## Burkholderia cenocepacia ABC transporter ATP-binding component (BCAL3038) [B4EBS2]

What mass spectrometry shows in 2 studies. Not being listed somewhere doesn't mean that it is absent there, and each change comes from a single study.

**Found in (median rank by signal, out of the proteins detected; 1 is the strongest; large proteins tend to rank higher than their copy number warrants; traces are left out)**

• cultured cells: no. 630 of 2200 (2 studies, 480 to 780)

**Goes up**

• OGC deletion vs wild type [Burkholderia cenocepacia K56-2 whole cells grown in LB]: 1.5-fold (n=5)
• pglL and OGC double deletion vs wild type [Burkholderia cenocepacia K56-2 whole cells grown in LB]: 1.5-fold (n=5)